**Whole proteome of mouse bone marrow-derived GM-CSF dendritic cell cultures (1 to 267 of 3214)**

Bone marrow cells from C57BL/6 mice were cultured for seven days with GM-CSF to produce dendritic cells, then harvested either resting or after four hours with CpG-B. CpG-B is a synthetic DNA oligonucleotide that activates Toll-like receptor 9. Cultures came from wild-type mice and from mice lacking Zdhhc9, a palmitoyl-acyltransferase that attaches palmitate to cysteine residues. This page pools all of these conditions to describe the overall protein content of the cells.

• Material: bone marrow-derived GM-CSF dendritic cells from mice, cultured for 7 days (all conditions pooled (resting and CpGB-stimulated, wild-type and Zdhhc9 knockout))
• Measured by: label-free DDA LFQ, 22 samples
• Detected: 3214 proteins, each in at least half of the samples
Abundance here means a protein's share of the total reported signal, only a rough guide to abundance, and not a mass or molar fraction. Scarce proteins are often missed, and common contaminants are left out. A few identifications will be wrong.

gene name	protein name	share (%)	seen in
Actb	Actin, cytoplasmic 1	4.7	22/22
Hist1h2bp/H2bc4/H2bc18/…	Histone H2B type 1-P	3.5	22/22
H4c1	Histone H4	2.3	22/22
Acta1/Actc1/Acta2/…	Actin, alpha skeletal muscle	1.9	22/22
H3c2	Histone H3.2	1.8	22/22
Hist1h2ap/Hist1h2ao/Hist1h2an/…	Histone H2A type 1-P	1.6	22/22
Gapdh	Glyceraldehyde-3-phosphate dehydrogenase	1.3	22/22
Vim	Vimentin	0.83	22/22
Lcp1	Plastin-2	0.67	22/22
Ppia	Peptidyl-prolyl cis-trans isomerase A	0.67	22/22
Eno1	Alpha-enolase	0.64	22/22
Psap	Prosaposin	0.64	22/22
Lgals3	Galectin-3	0.62	22/22
Aldoa	Fructose-bisphosphate aldolase A	0.6	22/22
Hspa8	Heat shock cognate 71 kDa protein	0.56	22/22
Pfn1	Profilin-1	0.56	22/22
Pkm	Pyruvate kinase PKM	0.55	22/22
Eef1a1/Eef1a2	Elongation factor 1-alpha 1	0.54	22/22
H1-4	Histone H1.4	0.53	22/22
Pgam1	Phosphoglycerate mutase 1	0.51	22/22
Rps27a/Uba52/Ubb/…	Ubiquitin-ribosomal protein eS31 fusion protein	0.5	22/22
S100a9	Protein S100-A9	0.48	22/22
Cfl1	Cofilin-1	0.47	22/22
Ldha	L-lactate dehydrogenase A chain	0.44	22/22
Prdx4	Peroxiredoxin-4	0.44	22/22
Pgk1	Phosphoglycerate kinase 1	0.44	22/22
Prdx1	Peroxiredoxin-1	0.43	22/22
Hsp90ab1	Heat shock protein HSP 90-beta	0.42	22/22
Calr	Calreticulin	0.42	22/22
Calm3/Calm2/Calm1	Calmodulin-3	0.4	22/22
Tuba1b	Tubulin alpha-1B chain	0.38	22/22
Lyz2	Lysozyme C-2	0.37	22/22
Arhgdia	Rho GDP-dissociation inhibitor 1	0.37	22/22
Tkt	Transketolase	0.36	22/22
Anxa1	Annexin A1	0.36	22/22
Tubb4b	Tubulin beta-4B chain	0.36	22/22
Anxa2	Annexin A2	0.36	22/22
H1-3	Histone H1.3	0.35	22/22
Myh9	Myosin-9	0.34	22/22
Pgd	6-phosphogluconate dehydrogenase, decarboxylating	0.32	22/22
Ywhaz	14-3-3 protein zeta/delta	0.32	22/22
H2-Ab1	H-2 class II histocompatibility antigen, A beta chain	0.32	22/22
H2ac20/Hist2h2aa1	Histone H2A type 2-C	0.3	22/22
Atp5f1b	ATP synthase F(1) complex catalytic subunit beta, mitochondrial	0.3	22/22
Sh3bgrl3	SH3 domain-binding glutamic acid-rich-like protein 3	0.28	22/22
Tubb5	Tubulin beta-5 chain	0.28	22/22
Capg	Macrophage-capping protein	0.26	22/22
Slc25a5	ADP/ATP translocase 2	0.26	22/22
Hsp90b1	Endoplasmin	0.25	22/22
Myl6	Myosin light polypeptide 6	0.25	22/22
Wdr1	WD repeat-containing protein 1	0.25	22/22
Cotl1	Coactosin-like protein	0.25	22/22
Hspa5	Endoplasmic reticulum chaperone BiP	0.25	22/22
Ctss	Cathepsin S	0.24	22/22
Ass1	Argininosuccinate synthase	0.24	22/22
Msn	Moesin	0.23	22/22
Cap1	Adenylyl cyclase-associated protein 1	0.23	22/22
P4hb	Protein disulfide-isomerase	0.23	22/22
Atp5f1a	ATP synthase F(1) complex subunit alpha, mitochondrial	0.23	22/22
Coro1a	Coronin-1A	0.23	22/22
Arhgdib	Rho GDP-dissociation inhibitor 2	0.22	22/22
Pdia3	Protein disulfide-isomerase A3	0.22	22/22
Anxa4	Annexin A4	0.22	22/22
Lsp1	Lymphocyte-specific protein 1	0.22	22/22
Nme2	Nucleoside diphosphate kinase B	0.21	22/22
Eef2	Elongation factor 2	0.2	22/22
Anxa5	Annexin A5	0.2	22/22
Rac1/Rac3	Ras-related C3 botulinum toxin substrate 1	0.2	22/22
Rab7a	Ras-related protein Rab-7a	0.19	22/22
Gsn	Gelsolin	0.19	22/22
H1-5	Histone H1.5	0.19	22/22
Gdi2	Rab GDP dissociation inhibitor beta	0.18	22/22
Gnai2	Guanine nucleotide-binding protein G(i) subunit alpha-2	0.18	22/22
Dbi	Acyl-CoA-binding protein	0.18	22/22
Actg1	Actin, cytoplasmic 2	0.18	22/22
S100a4	Protein S100-A4	0.17	22/22
Esd	S-formylglutathione hydrolase	0.17	22/22
Arpc1b	Actin-related protein 2/3 complex subunit 1B	0.17	22/22
Chil3	Chitinase-like protein 3	0.17	22/22
Cd74	H-2 class II histocompatibility antigen gamma chain	0.17	22/22
Hnrnpu	Heterogeneous nuclear ribonucleoprotein U	0.17	22/22
Fabp5	Fatty acid-binding protein 5	0.17	22/22
Tpm3	Tropomyosin alpha-3 chain	0.17	22/22
Vdac2	Non-selective voltage-gated ion channel VDAC2	0.16	22/22
Actr3	Actin-related protein 3	0.16	22/22
Lgals1	Galectin-1	0.16	22/22
Ctsd	Cathepsin D	0.16	22/22
Rab6a/Rab6b	Ras-related protein Rab-6A	0.16	22/22
Vcp	Transitional endoplasmic reticulum ATPase	0.15	22/22
Ywhae	14-3-3 protein epsilon	0.15	22/22
Mdh2	Malate dehydrogenase, mitochondrial	0.15	22/22
Taldo1	Transaldolase	0.15	22/22
Ctsb	Cathepsin B	0.15	22/22
Hnrnpa3	Heterogeneous nuclear ribonucleoprotein A3	0.15	22/22
Capzb	F-actin-capping protein subunit beta	0.14	22/22
Tagln2	Transgelin-2	0.14	22/22
Irag2	Inositol 1,4,5-triphosphate receptor associated 2	0.14	22/22
H1-2	Histone H1.2	0.14	22/22
Eif4a1	Eukaryotic initiation factor 4A-I	0.14	22/22
Ncl	Nucleolin	0.14	22/22
Rps2	Small ribosomal subunit protein uS5	0.14	22/22
Basp1	Brain acid soluble protein 1	0.14	22/22
Atox1	Copper transport protein ATOX1	0.14	22/22
H2-Aa	H-2 class II histocompatibility antigen, A-U alpha chain	0.13	22/22
Rps8	Small ribosomal subunit protein eS8	0.13	22/22
Iqgap1	Ras GTPase-activating-like protein IQGAP1	0.13	22/22
Tpi1	Triosephosphate isomerase	0.13	22/22
Macroh2a1	Core histone macro-H2A.1	0.13	22/22
Itgb2	Integrin beta-2	0.13	22/22
Eef1g	Elongation factor 1-gamma	0.13	22/22
Zer1	Protein zer-1 homolog	0.13	22/22
Rplp2	Large ribosomal subunit protein P2	0.13	22/22
Rpl7	Large ribosomal subunit protein uL30	0.13	22/22
Arpc5	Actin-related protein 2/3 complex subunit 5	0.13	22/22
Hmgb2	High mobility group protein B2	0.12	22/22
Vdac1	Non-selective voltage-gated ion channel VDAC1	0.12	22/22
Ctsz	Cathepsin Z	0.12	22/22
Arpc4	Actin-related protein 2/3 complex subunit 4	0.12	22/22
Rack1	Small ribosomal subunit protein RACK1	0.12	22/22
Gpi	Glucose-6-phosphate isomerase	0.12	22/22
Prdx5	Peroxiredoxin-5, mitochondrial	0.12	22/22
Rpl8	Large ribosomal subunit protein uL2	0.12	22/22
Pdia6	Protein disulfide-isomerase A6	0.12	22/22
Ywhah	14-3-3 protein eta	0.12	22/22
Rpl5	Large ribosomal subunit protein uL18	0.12	22/22
Ran	GTP-binding nuclear protein Ran	0.12	22/22
Hnrnpa2b1	Heterogeneous nuclear ribonucleoproteins A2/B1	0.11	22/22
Cyba	Cytochrome b-245 light chain	0.11	22/22
Lnpk	Endoplasmic reticulum junction formation protein lunapark	0.11	22/22
Hnrnpk	Heterogeneous nuclear ribonucleoprotein K	0.11	22/22
Rpl17	Large ribosomal subunit protein uL22	0.11	22/22
Ywhag	14-3-3 protein gamma	0.11	22/22
Eif5a	Eukaryotic translation initiation factor 5A-1	0.11	22/22
Rps13	Small ribosomal subunit protein uS15	0.11	22/22
Hspd1	60 kDa heat shock protein, mitochondrial	0.11	22/22
Slc25a3	Solute carrier family 25 member 3	0.11	22/22
Actn1	Alpha-actinin-1	0.11	22/22
Cltc	Clathrin heavy chain 1	0.11	22/22
Actr2	Actin-related protein 2	0.11	22/22
Rab14	Ras-related protein Rab-14	0.11	22/22
Hsp90aa1	Heat shock protein HSP 90-alpha	0.11	22/22
Aldh2	Aldehyde dehydrogenase, mitochondrial	0.11	22/22
Cdc42	Cell division control protein 42 homolog	0.11	22/22
Canx	Calnexin	0.11	22/22
Irf2bp2	Interferon regulatory factor 2-binding protein 2	0.11	21/22
Rhog	Rho-related GTP-binding protein RhoG	0.11	22/22
Flna	Filamin-A	0.11	22/22
Capza2	F-actin-capping protein subunit alpha-2	0.1	22/22
Clec10a	C-type lectin domain family 10 member A	0.1	22/22
Cs	Citrate synthase, mitochondrial	0.1	22/22
Rps20	Small ribosomal subunit protein uS10	0.1	22/22
Rps4x	Small ribosomal subunit protein eS4	0.1	22/22
Hmgb1	High mobility group protein B1	0.1	22/22
Rpl18	Large ribosomal subunit protein eL18	0.1	22/22
Actn4	Alpha-actinin-4	0.1	22/22
Rpl23a	Large ribosomal subunit protein uL23	0.1	22/22
Rpsa	Small ribosomal subunit protein uS2	0.1	22/22
Arpc2	Actin-related protein 2/3 complex subunit 2	0.099	22/22
Ifi30	Gamma-interferon-inducible lysosomal thiol reductase	0.098	22/22
Pcbp1	Poly(rC)-binding protein 1	0.098	22/22
Fscn1	Fascin	0.098	22/22
Rps3a	Small ribosomal subunit protein eS1	0.097	22/22
H2az2/H2az1	Histone H2A.V	0.097	22/22
Rps14	Small ribosomal subunit protein uS11	0.097	22/22
Rps17	Small ribosomal subunit protein eS17	0.097	22/22
Akr1a1	Aldo-keto reductase family 1 member A1	0.096	22/22
Vdac3	Non-selective voltage-gated ion channel VDAC3	0.096	22/22
Rab1b	Ras-related protein Rab-1B	0.095	22/22
Uba1	Ubiquitin-like modifier-activating enzyme 1	0.095	22/22
Rpl22	Large ribosomal subunit protein eL22	0.095	22/22
Myl12b/Myl9	Myosin regulatory light chain 12B	0.095	22/22
Rhoa	Transforming protein RhoA	0.094	22/22
Dpysl2	Dihydropyrimidinase-related protein 2	0.094	22/22
Gnb2	Guanine nucleotide-binding protein G(I)/G(S)/G(T) subunit beta-2	0.094	22/22
Npc2	NPC intracellular cholesterol transporter 2	0.094	22/22
Lamp1	Lysosome-associated membrane glycoprotein 1	0.094	22/22
Rps3	Small ribosomal subunit protein uS3	0.093	22/22
Cybb	NADPH oxidase 2	0.092	22/22
Npm1	Nucleophosmin	0.091	22/22
Rps15a	Small ribosomal subunit protein uS8	0.091	22/22
Clic1	Chloride intracellular channel protein 1	0.09	22/22
Rpl30	Large ribosomal subunit protein eL30	0.09	22/22
Rpl27a	Large ribosomal subunit protein uL15	0.09	22/22
Anxa6	Annexin A6	0.09	22/22
Rpl12	Large ribosomal subunit protein uL11	0.089	22/22
Cyb5r3	NADH-cytochrome b5 reductase 3	0.089	22/22
Pdia4	Protein disulfide-isomerase A4	0.089	22/22
Cul3	Cullin-3	0.089	22/22
H2-D1/H2-L	H-2 class I histocompatibility antigen, D-B alpha chain	0.088	22/22
Rnh1	Ribonuclease inhibitor	0.088	22/22
Rpl10/Rpl10l	Large ribosomal subunit protein uL16	0.088	22/22
Glud1	Glutamate dehydrogenase 1, mitochondrial	0.087	22/22
Cox4i1	Cytochrome c oxidase subunit 4 isoform 1, mitochondrial	0.085	22/22
Rps25	Small ribosomal subunit protein eS25	0.085	22/22
Rpl7a	Large ribosomal subunit protein eL8	0.085	22/22
Rps9	Small ribosomal subunit protein uS4	0.083	22/22
M6pr	Cation-dependent mannose-6-phosphate receptor	0.083	22/22
Tpt1	Translationally-controlled tumor protein	0.082	22/22
Lta4h	Leukotriene A-4 hydrolase	0.082	22/22
Vasp	Vasodilator-stimulated phosphoprotein	0.081	22/22
Rplp0	Large ribosomal subunit protein uL10	0.081	22/22
Rpl27	Large ribosomal subunit protein eL27	0.081	22/22
Txn	Thioredoxin	0.081	22/22
Pitpna	Phosphatidylinositol transfer protein alpha isoform	0.081	22/22
Rps11	Small ribosomal subunit protein uS17	0.081	22/22
Hnrnpd	Heterogeneous nuclear ribonucleoprotein D0	0.08	22/22
Rps26	Small ribosomal subunit protein eS26	0.08	22/22
Hspa9	Stress-70 protein, mitochondrial	0.079	22/22
Rpl24	Large ribosomal subunit protein eL24	0.079	22/22
Myo1g	Unconventional myosin-Ig	0.078	22/22
Rpl4	Large ribosomal subunit protein uL4	0.077	22/22
Fkbp1a	Peptidyl-prolyl cis-trans isomerase FKBP1A	0.076	22/22
Rpl6	Large ribosomal subunit protein eL6	0.076	22/22
Myh14	Myosin-14	0.076	17/22
Rpl14	Large ribosomal subunit protein eL14	0.075	22/22
Dstn	Destrin	0.075	22/22
Itgam	Integrin alpha-M	0.074	22/22
Rpl3	Large ribosomal subunit protein uL3	0.074	22/22
Hsd17b12	Very-long-chain 3-oxoacyl-CoA reductase	0.074	22/22
H1-1	Histone H1.1	0.073	22/22
Pycard	Apoptosis-associated speck-like protein containing a CARD	0.073	22/22
Arpc3	Actin-related protein 2/3 complex subunit 3	0.073	22/22
Tmed10	Transmembrane emp24 domain-containing protein 10	0.073	22/22
Psma5	Proteasome subunit alpha type-5	0.073	22/22
Mtpn	Myotrophin	0.072	22/22
Rpl32	Large ribosomal subunit protein eL32	0.072	22/22
Rpl10a	Large ribosomal subunit protein uL1	0.072	22/22
Cndp2	Cytosolic non-specific dipeptidase	0.071	22/22
Fus	RNA-binding protein FUS	0.071	22/22
Hspe1	10 kDa heat shock protein, mitochondrial	0.07	22/22
Hnrnpl	Heterogeneous nuclear ribonucleoprotein L	0.07	22/22
Sod1	Superoxide dismutase [Cu-Zn]	0.07	22/22
Atp6v1a	V-type proton ATPase catalytic subunit A	0.07	22/22
Ehd1	EH domain-containing protein 1	0.07	22/22
Rpl35	Large ribosomal subunit protein uL29	0.069	22/22
Ccs	Copper chaperone for superoxide dismutase	0.068	22/22
Rpl31	Large ribosomal subunit protein eL31	0.068	22/22
Rpn2	Dolichyl-diphosphooligosaccharide--protein glycosyltransferase subunit 2	0.067	22/22
Rps6	Small ribosomal subunit protein eS6	0.067	22/22
Rpl38	Large ribosomal subunit protein eL38	0.067	22/22
Cct3	T-complex protein 1 subunit gamma	0.067	22/22
Rpl36	Large ribosomal subunit protein eL36	0.067	22/22
Aco2	Aconitate hydratase, mitochondrial	0.067	22/22
Itsn2	Intersectin-2	0.067	22/22
Esyt1	Extended synaptotagmin-1	0.067	22/22
Cyb5a	Cytochrome b5	0.067	22/22
Myl1/Myl3	Myosin light chain 1/3, skeletal muscle isoform	0.066	20/22
Ppib	Peptidyl-prolyl cis-trans isomerase B	0.066	22/22
Rab11b/Rab11a	Ras-related protein Rab-11B	0.066	22/22
Cyrib	CYFIP-related Rac1 interactor B	0.066	22/22
Rps12	Small ribosomal subunit protein eS12	0.065	22/22
Myadm	Myeloid-associated differentiation marker	0.065	22/22
Rap1b	Ras-related protein Rap-1b	0.065	22/22
Nap1l1	Nucleosome assembly protein 1-like 1	0.065	22/22
Cstb	Cystatin-B	0.064	22/22
Arl8b	ADP-ribosylation factor-like protein 8B	0.064	22/22
Tln1	Talin-1	0.064	22/22
Hnrnph1	Heterogeneous nuclear ribonucleoprotein H	0.063	22/22
Ptpn6	Tyrosine-protein phosphatase non-receptor type 6	0.063	22/22
Prdx2	Peroxiredoxin-2	0.063	22/22
Arf1/Arf3	ADP-ribosylation factor 1	0.063	22/22
Rps15	Small ribosomal subunit protein uS19	0.063	22/22
Clic4	Chloride intracellular channel protein 4	0.063	22/22
Capza1	F-actin-capping protein subunit alpha-1	0.063	22/22
Ddx5	Probable ATP-dependent RNA helicase DDX5	0.063	22/22
Use1	Vesicle transport protein USE1	0.062	20/22
Blvrb	Flavin reductase (NADPH)	0.062	22/22

Cytoskeletal proteins, core histones and glycolytic enzymes lead the list, as expected for a whole-cell lysate. Myeloid and antigen-presenting features are also prominent: plastin-2, lysozyme C-2, galectin-3, S100-A9 and the MHC class II beta chain H2-Ab1 all rank high. GM-CSF cultures are a mixture of dendritic cells and monocyte- or macrophage-like cells, so not every protein here comes from dendritic cells.